== Arabidopsis thaliana NAD(P)-binding Rossmann-fold superfamily protein (At1g01800) ==

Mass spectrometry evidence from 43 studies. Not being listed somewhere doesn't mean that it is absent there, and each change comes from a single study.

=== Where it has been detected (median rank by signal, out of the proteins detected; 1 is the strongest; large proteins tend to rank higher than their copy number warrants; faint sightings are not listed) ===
* seed  #1000 of 7800 (1 study)
* root  #1100 of 6600 (5 studies, 490 to 3300)
* rosette  #980 of 4000 (2 studies, 820 to 1100)
* whole plant  #1200 of 4600 (5 studies, 940 to 1600)
* seedling  #1200 of 4100 (14 studies, middle half 1000 to 1500)
* dry seed  #1100 of 2800 (1 study)
* leaf  #1000 of 2600 (12 studies, middle half 760 to 1200)
* leaf epidermis (Arabidopsis thaliana with Fusarium graminearum)  #1500 of 3600 (1 study)
* seedling (Arabidopsis thaliana with Actinacidiphila cocklensis)  #1200 of 2400 (1 study)
* seedling (Arabidopsis thaliana with Actinacidiphila bryophytorum)  #1300 of 2400 (1 study)
* shoot  #2000 of 4800 (4 studies, 360 to 3100)
* leaf epidermis  #1900 of 3700 (1 study)

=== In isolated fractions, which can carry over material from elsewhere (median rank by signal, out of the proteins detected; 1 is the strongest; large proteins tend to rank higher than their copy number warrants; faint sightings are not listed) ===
* hypocotyl, cytosol  #670 of 2900 (1 study)
* seed, monosomes  #1600 of 6300 (1 study)
* cell suspension culture, soluble fraction  #1700 of 6000 (1 study)

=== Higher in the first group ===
* bpg2-2 mutant vs wild type — 3-day-old Arabidopsis thaliana seedlings — 2-fold (n=3)
* nitrogen starvation vs control with nitrogen, in atg7 knockout — Arabidopsis thaliana plants — 1.6-fold (n=4)

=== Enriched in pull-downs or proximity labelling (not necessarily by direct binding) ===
* YFP-RH3 pull-down vs untransformed control, Pst DC3000 hrcC- inoculated — anti-GFP pull-downs from leaves of adult Arabidopsis thaliana plants inoculated with Pseudomonas syringae pv. tomato DC3000 hrcC- — quantified only in RH3 hrcC- (n=3)